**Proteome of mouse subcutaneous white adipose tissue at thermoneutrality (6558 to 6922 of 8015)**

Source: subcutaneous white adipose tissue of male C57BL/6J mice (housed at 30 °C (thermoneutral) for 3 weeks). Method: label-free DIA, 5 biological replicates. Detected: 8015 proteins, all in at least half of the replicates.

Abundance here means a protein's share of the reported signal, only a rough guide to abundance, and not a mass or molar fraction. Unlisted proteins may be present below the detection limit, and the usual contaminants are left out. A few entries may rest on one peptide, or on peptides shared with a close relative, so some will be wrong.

Trak1 Trafficking kinesin-binding protein 1 — 3.8 ppm, found in 4 of 5
Fem1aa Protein fem-1 homolog A-A — 3.8 ppm
Ap1s3 AP-1 complex subunit sigma-3 — 3.8 ppm
Prp4k Serine/threonine-protein kinase PRP4 homolog — 3.8 ppm
Mtrfr Mitochondrial translation release factor in rescue — 3.8 ppm
Mphosph10 U3 small nucleolar ribonucleoprotein protein MPP10 — 3.8 ppm
Cblb E3 ubiquitin-protein ligase CBL-B — 3.8 ppm
Kif16b/Kif1c/Kif13a Kinesin-like protein KIF16B — 3.8 ppm
Ripk2 Receptor-interacting serine/threonine-protein kinase 2 — 3.8 ppm
Sirt7 NAD-dependent protein deacetylase sirtuin-7 — 3.8 ppm, found in 4 of 5
Alkbh6 Probable RNA/DNA demethylase ALKBH6 — 3.8 ppm
Tead1 Transcriptional enhancer factor TEF-1 — 3.8 ppm
Scamp5 Secretory carrier-associated membrane protein 5 — 3.8 ppm
Ints2 Integrator complex subunit 2 — 3.8 ppm
Gorasp1 Golgi reassembly-stacking protein 1 — 3.8 ppm
Slc7a6os Probable RNA polymerase II nuclear localization protein SLC7A6OS — 3.8 ppm
Fes/Fer Tyrosine-protein kinase Fes/Fps — 3.8 ppm
Dph1 2-(3-amino-3-carboxypropyl)histidine synthase subunit 1 — 3.7 ppm
Dnaaf9 Dynein axonemal assembly factor 9 — 3.7 ppm
Gfod1 Glucose-fructose oxidoreductase domain-containing protein 1 — 3.7 ppm
Wdr70 WD repeat-containing protein 70 — 3.7 ppm
Ptcd2 Pentatricopeptide repeat-containing protein 2, mitochondrial — 3.7 ppm
Ctdspl2 CTD small phosphatase-like protein 2 — 3.7 ppm
Scel Sciellin — 3.7 ppm, found in 4 of 5
Pdha2 Pyruvate dehydrogenase E1 component subunit alpha, testis-specific form, mitochondrial — 3.7 ppm
Tmem59 Transmembrane protein 59 — 3.7 ppm
Tbc1d8b TBC1 domain family member 8B — 3.7 ppm
Gpcpd1 Glycerophosphocholine phosphodiesterase GPCPD1 — 3.7 ppm
Mthfr Methylenetetrahydrofolate reductase (NADPH) — 3.7 ppm
Acot4 Peroxisomal succinyl-coenzyme A thioesterase — 3.7 ppm
Lysmd1 LysM and putative peptidoglycan-binding domain-containing protein 1 — 3.7 ppm, found in 4 of 5
Sdc1 Syndecan-1 — 3.7 ppm
Stx3 Syntaxin-3 — 3.7 ppm
Scarf1 Scavenger receptor class F member 1 — 3.7 ppm
Wdr55 WD repeat-containing protein 55 — 3.7 ppm
Ftsj1 tRNA (cytidine(32)/guanosine(34)-2'-O)-methyltransferase — 3.7 ppm
Med1 Mediator of RNA polymerase II transcription subunit 1 — 3.7 ppm
Cd40 Tumor necrosis factor receptor superfamily member 5 — 3.7 ppm
Dcc Netrin receptor DCC — 3.7 ppm, found in 3 of 5
Relb Transcription factor RelB — 3.7 ppm
Plcxd3 PI-PLC X domain-containing protein 3 — 3.7 ppm
Rcl1 RNA 3'-terminal phosphate cyclase-like protein — 3.7 ppm
Cfap418 Cilia- and flagella-associated protein 418 — 3.7 ppm
Grap GRB2-related adapter protein — 3.7 ppm
Mier1 Mesoderm induction early response protein 1 — 3.7 ppm
Plekhg5 Pleckstrin homology domain-containing family G member 5 — 3.7 ppm
Cradd Death domain-containing protein CRADD — 3.7 ppm
Tm2d3 TM2 domain-containing protein 3 — 3.7 ppm
Sp3 Transcription factor Sp3 — 3.7 ppm
Cpsf4 Cleavage and polyadenylation specificity factor subunit 4 — 3.7 ppm
Dapk1 Death-associated protein kinase 1 — 3.7 ppm
Tmem134 Transmembrane protein 134 — 3.7 ppm
Klf13 Krueppel-like factor 13 — 3.7 ppm
Hsbp1 Heat shock factor-binding protein 1 — 3.7 ppm
Rchy1 RING finger and CHY zinc finger domain-containing protein 1 — 3.7 ppm
Thnsl1 Threonine synthase-like 1 — 3.7 ppm
Ankzf1 tRNA endonuclease ANKZF1 — 3.7 ppm
Sfrp1 Secreted frizzled-related protein 1 — 3.7 ppm
Micu3 Calcium uptake protein 3, mitochondrial — 3.7 ppm
Map4k2 Mitogen-activated protein kinase kinase kinase kinase 2 — 3.7 ppm
Cdyl Chromodomain Y-like protein — 3.7 ppm
Ubr7 Putative E3 ubiquitin-protein ligase UBR7 — 3.7 ppm
Ninj1 Ninjurin-1 — 3.7 ppm
Tacc3 Transforming acidic coiled-coil-containing protein 3 — 3.7 ppm, found in 4 of 5
Specc1 Cytospin-B — 3.7 ppm
Daxx Death domain-associated protein 6 — 3.7 ppm
Mical3 [F-actin]-monooxygenase MICAL3 — 3.7 ppm
Runx3 Runt-related transcription factor 3 — 3.6 ppm
Zdhhc5 Palmitoyltransferase ZDHHC5 — 3.6 ppm
Stk11 Serine/threonine-protein kinase STK11 — 3.6 ppm
Med4 Mediator of RNA polymerase II transcription subunit 4 — 3.6 ppm, found in 4 of 5
Scg2 Secretogranin-2 — 3.6 ppm
Meaf6 Chromatin modification-related protein MEAF6 — 3.6 ppm
Stat4 Signal transducer and activator of transcription 4 — 3.6 ppm
Itprip Inositol 1,4,5-trisphosphate receptor-interacting protein — 3.6 ppm
Nusap1 Nucleolar and spindle-associated protein 1 — 3.6 ppm, found in 4 of 5
Zer1 Protein zer-1 homolog — 3.6 ppm
Zfand2b AN1-type zinc finger protein 2B — 3.6 ppm
Coq10b Coenzyme Q-binding protein COQ10 homolog B, mitochondrial — 3.6 ppm
Pprc1 Peroxisome proliferator-activated receptor gamma coactivator-related protein 1 — 3.6 ppm
Yif1a Protein YIF1A — 3.6 ppm
Ptger3 Prostaglandin E2 receptor EP3 subtype — 3.6 ppm
Utp4 U3 small nucleolar RNA-associated protein 4 homolog — 3.6 ppm
Taf10 Transcription initiation factor TFIID subunit 10 — 3.6 ppm
Pigu GPI-anchor transamidase component PIGU — 3.6 ppm
Ssh3 Protein phosphatase Slingshot homolog 3 — 3.6 ppm
Ehbp1 EH domain-binding protein 1 — 3.6 ppm
Scgb2b20 Secretoglobin family 2B member 20 — 3.6 ppm
Fbxw2 F-box/WD repeat-containing protein 2 — 3.6 ppm
Riok3 Serine/threonine-protein kinase RIO3 — 3.6 ppm
Q9CWB7 Glutaredoxin-like protein C5orf63 homolog — 3.6 ppm
Hyal2 Hyaluronidase-2 — 3.6 ppm
Ap5z1 AP-5 complex subunit zeta-1 — 3.6 ppm
Ttpal Alpha-tocopherol transfer protein-like — 3.6 ppm
Ndufaf6 NADH dehydrogenase (ubiquinone) complex I, assembly factor 6 — 3.6 ppm
Scn4b Sodium channel regulatory subunit beta-4 — 3.6 ppm
Bcl9l B-cell CLL/lymphoma 9-like protein — 3.6 ppm
Aadac Arylacetamide deacetylase — 3.6 ppm
H2-T23 H-2 class I histocompatibility antigen, D-37 alpha chain — 3.6 ppm
Samsn1/Sash1 SAM domain-containing protein SAMSN-1 — 3.6 ppm
Arhgef10l/Arhgef10 Rho guanine nucleotide exchange factor 10-like protein — 3.6 ppm
Tmem179b Transmembrane protein 179B — 3.6 ppm
Maged1 Melanoma-associated antigen D1 — 3.6 ppm
Mthfd2l Bifunctional methylenetetrahydrofolate dehydrogenase/cyclohydrolase 2, mitochondrial — 3.6 ppm
Tubgcp4 Gamma-tubulin complex component 4 — 3.6 ppm
Ednra Endothelin-1 receptor — 3.6 ppm
Zftraf1 Zinc finger TRAF-type-containing protein 1 — 3.6 ppm
Lig1 DNA ligase 1 — 3.6 ppm
Rrp12 RRP12-like protein — 3.6 ppm
Mettl15 12S rRNA N(4)-cytidine methyltransferase METTL15 — 3.6 ppm, found in 4 of 5
Lyar Cell growth-regulating nucleolar protein — 3.6 ppm
Micall1 MICAL-like protein 1 — 3.6 ppm
Polr3f DNA-directed RNA polymerase III subunit RPC6 — 3.6 ppm
Trim2 Tripartite motif-containing protein 2 — 3.6 ppm
Slc36a1 Proton-coupled amino acid transporter 1 — 3.6 ppm, found in 4 of 5
Gmip GEM-interacting protein — 3.6 ppm
Isg20l2 Interferon-stimulated 20 kDa exonuclease-like 2 — 3.6 ppm
Eva1b Protein eva-1 homolog B — 3.6 ppm
Ctla2a Protein CTLA-2-alpha — 3.6 ppm
Tspan6 Tetraspanin-6 — 3.6 ppm
Sgf29 SAGA-associated factor 29 — 3.6 ppm
Txndc16 Thioredoxin domain-containing protein 16 — 3.6 ppm
Mettl1 tRNA (guanine-N(7)-)-methyltransferase — 3.6 ppm
Sik3 Serine/threonine-protein kinase SIK3 — 3.6 ppm
Ddx50 ATP-dependent RNA helicase DDX50 — 3.6 ppm
Kin DNA/RNA-binding protein KIN17 — 3.6 ppm
Mrpl54 Large ribosomal subunit protein mL54 — 3.6 ppm
Rrad GTP-binding protein RAD — 3.6 ppm
Selplg P-selectin glycoprotein ligand 1 — 3.6 ppm
Ttc36 Tetratricopeptide repeat protein 36 — 3.6 ppm
Ift20 Intraflagellar transport protein 20 homolog — 3.6 ppm
Pld2 Phospholipase D2 — 3.5 ppm
Dennd1b DENN domain-containing protein 1B — 3.5 ppm
Rnf220 E3 ubiquitin-protein ligase Rnf220 — 3.5 ppm
Upk3b Uroplakin-3b — 3.5 ppm
Gldc Glycine dehydrogenase (decarboxylating), mitochondrial — 3.5 ppm, found in 4 of 5
Kcns2 Delayed-rectifier potassium channel regulatory subunit KCNS2 — 3.5 ppm
Slc27a3 Long-chain fatty acid transport protein 3 — 3.5 ppm
Osbpl3 Oxysterol-binding protein-related protein 3 — 3.5 ppm
Q9CWU4 UPF0690 protein C1orf52 homolog — 3.5 ppm
Cnep1r1 Nuclear envelope phosphatase-regulatory subunit 1 — 3.5 ppm
Cmya5 Cardiomyopathy-associated protein 5 — 3.5 ppm
Hsd3b7 3 beta-hydroxysteroid dehydrogenase type 7 — 3.5 ppm
Vps37c Vacuolar protein sorting-associated protein 37C — 3.5 ppm
Uimc1 BRCA1-A complex subunit RAP80 — 3.5 ppm
Odad1 Outer dynein arm-docking complex subunit 1 — 3.5 ppm, found in 3 of 5
Cbx4 E3 SUMO-protein ligase CBX4 — 3.5 ppm
Pld5 Inactive phospholipase D5 — 3.5 ppm
Fbxl4 F-box/LRR-repeat protein 4 — 3.5 ppm
C2cd5 C2 domain-containing protein 5 — 3.5 ppm
Mlx Max-like protein X — 3.5 ppm
Lad1 Ladinin-1 — 3.5 ppm
Oxtr Oxytocin receptor — 3.5 ppm, found in 3 of 5
Aatf Protein AATF — 3.5 ppm
Smoc2 SPARC-related modular calcium-binding protein 2 — 3.5 ppm
Nol8 Nucleolar protein 8 — 3.5 ppm
Cyb5r4 Cytochrome b5 reductase 4 — 3.5 ppm
Brd9 Bromodomain-containing protein 9 — 3.5 ppm
Ephb2 Ephrin type-B receptor 2 — 3.5 ppm
Ptpn4 Tyrosine-protein phosphatase non-receptor type 4 — 3.5 ppm
Mcm3ap Germinal-center associated nuclear protein — 3.5 ppm
Kcna3/Kcna2 Potassium voltage-gated channel subfamily A member 3 — 3.5 ppm
Pafah2 Platelet-activating factor acetylhydrolase 2, cytoplasmic — 3.5 ppm
Spg11 Spatacsin — 3.5 ppm
Clstn1 Calsyntenin-1 — 3.5 ppm
Ttc39b Tetratricopeptide repeat protein 39B — 3.5 ppm
Mill2 MHC class I-like protein MILL2 — 3.5 ppm, found in 3 of 5
Clec1a C-type lectin domain family 1 member A — 3.5 ppm
Ube3b Ubiquitin-protein ligase E3B — 3.5 ppm
Bmper BMP-binding endothelial regulator protein — 3.5 ppm
Ptdss1 Phosphatidylserine synthase 1 — 3.5 ppm
Cdk17 Cyclin-dependent kinase 17 — 3.5 ppm
Ccdc186 Coiled-coil domain-containing protein 186 — 3.5 ppm
Gatc Glutamyl-tRNA(Gln) amidotransferase subunit C, mitochondrial — 3.5 ppm
Taf5 Transcription initiation factor TFIID subunit 5 — 3.4 ppm
Pola2 DNA polymerase alpha subunit B — 3.4 ppm
Bcr Breakpoint cluster region protein — 3.4 ppm
Sike1 Suppressor of IKBKE 1 — 3.4 ppm
Arfrp1 ADP-ribosylation factor-related protein 1 — 3.4 ppm
Gprc5c G-protein coupled receptor family C group 5 member C — 3.4 ppm
Borcs7 BLOC-1-related complex subunit 7 — 3.4 ppm
Abraxas1 BRCA1-A complex subunit Abraxas 1 — 3.4 ppm
Phactr4 Phosphatase and actin regulator 4 — 3.4 ppm
Irf5 Interferon regulatory factor 5 — 3.4 ppm
Uqcc3 Ubiquinol-cytochrome-c reductase complex assembly factor 3 — 3.4 ppm
Rapgef2 Rap guanine nucleotide exchange factor 2 — 3.4 ppm
Ptpn2 Tyrosine-protein phosphatase non-receptor type 2 — 3.4 ppm
Ero1b ERO1-like protein beta — 3.4 ppm
Abca7 ATP-binding cassette sub-family A member 7 — 3.4 ppm
Q91WE4 UPF0729 protein C18orf32 homolog — 3.4 ppm
Qtrt2 Queuine tRNA-ribosyltransferase accessory subunit 2 — 3.4 ppm
Sbf2 Myotubularin-related protein 13 — 3.4 ppm
Tyw5 tRNA wybutosine-synthesizing protein 5 — 3.4 ppm
Smad5 Mothers against decapentaplegic homolog 5 — 3.4 ppm
Hip1r Huntingtin-interacting protein 1-related protein — 3.4 ppm
Vps72 Vacuolar protein sorting-associated protein 72 homolog — 3.4 ppm
Cacng6 Voltage-dependent calcium channel gamma-6 subunit — 3.4 ppm, found in 4 of 5
Slc27a5 Long-chain fatty acid transport protein 5 — 3.4 ppm, found in 4 of 5
Sirt4 NAD-dependent protein lipoamidase sirtuin-4, mitochondrial — 3.4 ppm
Pld1 Phospholipase D1 — 3.4 ppm
Vamp4 Vesicle-associated membrane protein 4 — 3.4 ppm
Oas3 2'-5'-oligoadenylate synthase 3 — 3.4 ppm
Ncs1 Neuronal calcium sensor 1 — 3.4 ppm
Agxt2 Alanine--glyoxylate aminotransferase 2, mitochondrial — 3.4 ppm, found in 4 of 5
Tut1 Speckle targeted PIP5K1A-regulated poly(A) polymerase — 3.4 ppm
Zfyve21 Zinc finger FYVE domain-containing protein 21 — 3.4 ppm
Ighv1-62-3/Ighv1-72 Ig heavy chain V region 1-62-3 — 3.4 ppm
Gadd45gip1 Large ribosomal subunit protein mL64 — 3.4 ppm
Eeig2 EEIG family member 2 — 3.4 ppm
Jtb Protein JTB — 3.4 ppm
Tmem50b Transmembrane protein 50B — 3.4 ppm
Prr14 Proline-rich protein 14 — 3.4 ppm
Itgae Integrin alpha-E — 3.4 ppm
Smyd3 Histone-lysine N-methyltransferase SMYD3 — 3.4 ppm
Dusp29 Dual specificity phosphatase 29 — 3.4 ppm, found in 3 of 5
Hace1 E3 ubiquitin-protein ligase HACE1 — 3.4 ppm
Sulf2 Extracellular sulfatase Sulf-2 — 3.3 ppm
Dock4 Dedicator of cytokinesis protein 4 — 3.3 ppm
Tfb1m Dimethyladenosine transferase 1, mitochondrial — 3.3 ppm
Pomp Proteasome maturation protein — 3.3 ppm
Cpm Carboxypeptidase M — 3.3 ppm
Helb DNA helicase B — 3.3 ppm
Tifa TRAF-interacting protein with FHA domain-containing protein A — 3.3 ppm
Ythdc1 YTH domain-containing protein 1 — 3.3 ppm
Rbm34 RNA-binding protein 34 — 3.3 ppm
Amotl2 Angiomotin-like protein 2 — 3.3 ppm
Mettl13 eEF1A lysine and N-terminal methyltransferase — 3.3 ppm
Cyp1b1 Cytochrome P450 1B1 — 3.3 ppm
Rbm26 RNA-binding protein 26 — 3.3 ppm
Thsd7a Thrombospondin type-1 domain-containing protein 7A — 3.3 ppm
Pard6b Partitioning defective 6 homolog beta — 3.3 ppm
Phip PH-interacting protein — 3.3 ppm
Cers4 Ceramide synthase 4 — 3.3 ppm
Cmtm3 CKLF-like MARVEL transmembrane domain-containing protein 3 — 3.3 ppm
Nmd3 60S ribosomal export protein NMD3 — 3.3 ppm
Trmt6 tRNA (adenine(58)-N(1))-methyltransferase non-catalytic subunit TRM6 — 3.3 ppm
Dusp15 Dual specificity protein phosphatase 15 — 3.3 ppm
Rpf2 Ribosome production factor 2 homolog — 3.3 ppm
Taf6 Transcription initiation factor TFIID subunit 6 — 3.3 ppm
Dnajb14 DnaJ homolog subfamily B member 14 — 3.3 ppm
Ndel1 Nuclear distribution protein nudE-like 1 — 3.3 ppm
Tex2 Testis-expressed protein 2 — 3.3 ppm
Pcf11 Pre-mRNA cleavage complex 2 protein Pcf11 — 3.3 ppm, found in 4 of 5
Sema7a Semaphorin-7A — 3.3 ppm
Chuk Inhibitor of nuclear factor kappa-B kinase subunit alpha — 3.3 ppm
Ccdc88b Coiled-coil domain-containing protein 88B — 3.3 ppm
Cd300a CMRF35-like molecule 8 — 3.3 ppm, found in 4 of 5
Eya3 Protein phosphatase EYA3 — 3.3 ppm
Ca8 Carbonic anhydrase-related protein — 3.3 ppm
Nova1 RNA-binding protein Nova-1 — 3.3 ppm
Ppp1r37 Protein phosphatase 1 regulatory subunit 37 — 3.3 ppm
Bfar Bifunctional apoptosis regulator — 3.3 ppm
Fv4 Retrovirus-related Env polyprotein from Fv-4 locus — 3.3 ppm
Ctnnd2 Catenin delta-2 — 3.3 ppm
Tox4 TOX high mobility group box family member 4 — 3.3 ppm
Eed Polycomb protein EED — 3.3 ppm
Unk RING finger protein unkempt homolog — 3.3 ppm
Ecm2 Extracellular matrix protein 2 — 3.3 ppm
Slc4a7 Sodium bicarbonate cotransporter 3 — 3.3 ppm
Lrrc15 Leucine-rich repeat-containing protein 15 — 3.3 ppm
Dgke Diacylglycerol kinase epsilon — 3.2 ppm, found in 4 of 5
Txlnb Beta-taxilin — 3.2 ppm, found in 4 of 5
Llph Protein LLP homolog — 3.2 ppm
Rngtt mRNA-capping enzyme — 3.2 ppm
Arfip2 Arfaptin-2 — 3.2 ppm
Pdzd11 PDZ domain-containing protein 11 — 3.2 ppm
Grb10 Growth factor receptor-bound protein 10 — 3.2 ppm
Man1b1 Endoplasmic reticulum mannosyl-oligosaccharide 1,2-alpha-mannosidase — 3.2 ppm
Q8C708 Transmembrane protein C16orf54 homolog — 3.2 ppm, found in 4 of 5
Lyrm2 LYR motif-containing protein 2 — 3.2 ppm
Pagr1a PAXIP1-associated glutamate-rich protein 1A — 3.2 ppm
Fiz1 Flt3-interacting zinc finger protein 1 — 3.2 ppm
Wdr75 WD repeat-containing protein 75 — 3.2 ppm
Ang Angiogenin — 3.2 ppm
Mef2d Myocyte-specific enhancer factor 2D — 3.2 ppm
Zfx Zinc finger X-chromosomal protein — 3.2 ppm
Wdr74 WD repeat-containing protein 74 — 3.2 ppm
Map3k6 Mitogen-activated protein kinase kinase kinase 6 — 3.2 ppm
Rrp15 RRP15-like protein — 3.2 ppm
Nsun4 5-cytosine rRNA methyltransferase NSUN4 — 3.2 ppm
Wdr59 GATOR2 complex protein WDR59 — 3.2 ppm
Twsg1 Twisted gastrulation protein homolog 1 — 3.2 ppm
Ppip5k2 Inositol hexakisphosphate and diphosphoinositol-pentakisphosphate kinase 2 — 3.2 ppm
R3hcc1l Coiled-coil domain-containing protein R3HCC1L — 3.2 ppm
Brd3 Bromodomain-containing protein 3 — 3.2 ppm
Rrp1 Ribosomal RNA processing protein 1 homolog A — 3.2 ppm
Tcp11l1 T-complex protein 11-like protein 1 — 3.2 ppm
Fam89b Leucine repeat adapter protein 25 — 3.2 ppm
Rictor Rapamycin-insensitive companion of mTOR — 3.2 ppm
Paxbp1 PAX3- and PAX7-binding protein 1 — 3.2 ppm
Cul7 Cullin-7 — 3.2 ppm
Eif2ak4 eIF-2-alpha kinase GCN2 — 3.2 ppm
Ncoa6 Nuclear receptor coactivator 6 — 3.2 ppm
Arhgef17 Rho guanine nucleotide exchange factor 17 — 3.2 ppm
Tefm Transcription elongation factor, mitochondrial — 3.2 ppm
Polr1b DNA-directed RNA polymerase I subunit RPA2 — 3.2 ppm
Irf4 Interferon regulatory factor 4 — 3.2 ppm
Aars2 Alanine--tRNA ligase, mitochondrial — 3.2 ppm
Dnajc17 DnaJ homolog subfamily C member 17 — 3.2 ppm
Ankrd10 Ankyrin repeat domain-containing protein 10 — 3.2 ppm
Pex12 Peroxisome assembly protein 12 — 3.1 ppm
Naa16 N-alpha-acetyltransferase 16, NatA auxiliary subunit — 3.1 ppm
Gngt2 Guanine nucleotide-binding protein G(I)/G(S)/G(O) subunit gamma-T2 — 3.1 ppm
Pigh Phosphatidylinositol N-acetylglucosaminyltransferase subunit H — 3.1 ppm
Fcrl1 Fc receptor-like protein 1 — 3.1 ppm
Ints8 Integrator complex subunit 8 — 3.1 ppm
Mlxipl Carbohydrate-responsive element-binding protein — 3.1 ppm
Cemip2 Cell surface hyaluronidase — 3.1 ppm
Afap1l2 Actin filament-associated protein 1-like 2 — 3.1 ppm
Ginm1 Glycoprotein integral membrane protein 1 — 3.1 ppm
Cep250 Centrosome-associated protein CEP250 — 3.1 ppm
Ccser2 Serine-rich coiled-coil domain-containing protein 2 — 3.1 ppm
Tmcc1 Transmembrane and coiled-coil domains protein 1 — 3.1 ppm
Col17a1 Collagen alpha-1(XVII) chain — 3.1 ppm, found in 4 of 5
Spata6 Spermatogenesis-associated protein 6 — 3.1 ppm, found in 4 of 5
Flrt2 Leucine-rich repeat transmembrane protein FLRT2 — 3.1 ppm
Mdc1 Mediator of DNA damage checkpoint protein 1 — 3.1 ppm
Slc38a7 Sodium-coupled neutral amino acid transporter 7 — 3.1 ppm
Selp P-selectin — 3.1 ppm
Ak4 Adenylate kinase 4, mitochondrial — 3.1 ppm
Bmpr2 Bone morphogenetic protein receptor type-2 — 3.1 ppm
Nol9 Polynucleotide 5'-hydroxyl-kinase NOL9 — 3.1 ppm
Gsdme Gasdermin-E — 3.1 ppm
Ggt1 Glutathione hydrolase 1 proenzyme — 3.1 ppm, found in 4 of 5
Tle5 TLE family member 5 — 3.1 ppm
Dlg5 Disks large homolog 5 — 3.1 ppm
Rnf170 E3 ubiquitin-protein ligase RNF170 — 3.1 ppm
Fibp Acidic fibroblast growth factor intracellular-binding protein — 3.1 ppm
Slc17a5 Sialin — 3.1 ppm
Ddb2 DNA damage-binding protein 2 — 3.1 ppm
Ltbp2 Latent-transforming growth factor beta-binding protein 2 — 3.1 ppm
Itga11 Integrin alpha-11 — 3.1 ppm
Ralgapa1 Ral GTPase-activating protein subunit alpha-1 — 3.1 ppm
Cdc37l1 Hsp90 co-chaperone Cdc37-like 1 — 3.1 ppm, found in 4 of 5
Setd2 Histone-lysine N-methyltransferase SETD2 — 3.1 ppm
Tmf1 TATA element modulatory factor — 3.1 ppm
Sbk2 Serine/threonine-protein kinase SBK2 — 3.1 ppm
Custos Protein CUSTOS — 3.1 ppm
Dhtkd1 2-oxoadipate dehydrogenase complex component E1 — 3.1 ppm
Sbno1 Protein strawberry notch homolog 1 — 3.1 ppm
Acot6/Acot5/Acot4 Acyl-coenzyme A thioesterase 6 — 3.1 ppm
Tmem209 Transmembrane protein 209 — 3.1 ppm
S100a3 Protein S100-A3 — 3.1 ppm
Tspan18 Tetraspanin-18 — 3.1 ppm, found in 4 of 5
Utp14a U3 small nucleolar RNA-associated protein 14 homolog A — 3.1 ppm
Polg2 DNA polymerase subunit gamma-2 — 3 ppm
Mcrip2 MAPK regulated corepressor interacting protein 2 — 3 ppm
Pcsk1n ProSAAS — 3 ppm
Xxylt1 Xyloside xylosyltransferase 1 — 3 ppm
Sytl2 Synaptotagmin-like protein 2 — 3 ppm
Plcb2 1-phosphatidylinositol 4,5-bisphosphate phosphodiesterase beta-2 — 3 ppm, found in 4 of 5
Slc6a13 Sodium- and chloride-dependent GABA transporter 2 — 3 ppm
Tsc22d2 TSC22 domain family protein 2 — 3 ppm
Crlf2 Cytokine receptor-like factor 2 — 3 ppm
Pigr Polymeric immunoglobulin receptor — 3 ppm, found in 4 of 5
Ttc33 Tetratricopeptide repeat protein 33 — 3 ppm
Cmtm5 CKLF-like MARVEL transmembrane domain-containing protein 5 — 3 ppm
Ankh Mineralization regulator ANKH — 3 ppm
Atxn7l3b Ataxin-7-like protein 3B — 3 ppm, found in 4 of 5
Arnt Aryl hydrocarbon receptor nuclear translocator — 3 ppm
Wwtr1 WW domain-containing transcription regulator protein 1 — 3 ppm
Gab2 GRB2-associated-binding protein 2 — 3 ppm
Gemin7 Gem-associated protein 7 — 3 ppm
Mtrf1l Peptide chain release factor 1-like, mitochondrial — 3 ppm
Brd8 Bromodomain-containing protein 8 — 3 ppm